Sus scrofa XP_001925971.4 (plastin-3)

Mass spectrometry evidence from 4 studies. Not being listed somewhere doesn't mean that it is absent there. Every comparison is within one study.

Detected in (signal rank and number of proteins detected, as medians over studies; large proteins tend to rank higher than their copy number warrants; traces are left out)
- maxillary alveolar bone	rank 72 of 430 (1 study)
- mandibular alveolar bone	rank 100 of 400 (1 study)
- muscle satellite cells	rank 570 of 2700 (1 study)
- heart	rank 570 of 1700 (1 study)
- skeletal muscle (upper arm)	rank 830 of 1600 (1 study)
- skeletal muscle (thigh)	rank 870 of 1700 (1 study)
- skeletal muscle	rank 950 of 1800 (2 studies, 870 to 1000)

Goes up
- satellite cells isolated from skeletal muscle of 3-day-old pigs and expanded in culture | differentiated vs proliferating, DMD | 2.2-fold (n=4)